ROHU_021475 (60S ribosomal protein L9) in Labeo rohita

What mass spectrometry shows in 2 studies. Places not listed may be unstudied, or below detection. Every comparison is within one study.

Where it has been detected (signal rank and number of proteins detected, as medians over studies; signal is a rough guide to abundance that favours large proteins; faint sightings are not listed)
intestine	#580 of 2000 (1 study)
kidney (Labeo rohita with Edwardsiella tarda)	#380 of 660 (1 study)
kidney	#500 of 820 (1 study)